## Heat shock 70 kDa protein 13 (HSPA13), Macaca mulatta

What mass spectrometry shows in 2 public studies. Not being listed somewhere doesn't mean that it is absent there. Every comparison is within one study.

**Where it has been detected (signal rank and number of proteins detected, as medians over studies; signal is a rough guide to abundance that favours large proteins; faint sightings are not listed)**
  pituitary gland | #390 of 7200 (1 study)
  seminal plasma | #700 of 1600 (1 study)
  pancreas | #1400 of 5300 (1 study)
  hypothalamus | #2300 of 6100 (1 study)
  adrenal gland | #2500 of 7100 (1 study)
  duodenum | #2400 of 5900 (1 study)
  supramarginal gyrus | #2600 of 6200 (1 study)
  thymus | #2800 of 6800 (1 study)
  superior temporal gyrus | #2700 of 6000 (1 study)
  aortic arch | #2500 of 4800 (1 study)
  stomach | #3000 of 6600 (1 study)
  frontal pole | #3000 of 6000 (1 study)
  kidney | #3000 of 5900 (1 study)
  cecum | #3100 of 6500 (1 study)
  hippocampus | #3100 of 5800 (1 study)
  lung | #3400 of 6200 (1 study)
  skin of back | #3300 of 5300 (1 study)
  carotid artery | #3000 of 4500 (1 study)
  spleen | #4100 of 6400 (1 study)